Staphylococcus aureus SAUSA300_1736 (Putative membrane protein insertion efficiency factor)

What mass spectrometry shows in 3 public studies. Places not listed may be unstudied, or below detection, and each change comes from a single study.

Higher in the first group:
6 µM L15 (5 h) vs DMSO [Staphylococcus aureus USA300 Lac (JE2) cells]: 2.1× (n=4)

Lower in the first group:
6 h vs 3 h of growth [cells of Staphylococcus aureus USA300 LAC grown in TSB]: 1.8× (n=4)
16 h vs 3 h of growth [cells of Staphylococcus aureus USA300 LAC grown in TSB]: 1.9× (n=4)
cefazolin (16 µg/mL) vs untreated [Staphylococcus aureus USA300 JE2 cultures in BHI broth]: 7× (n=3)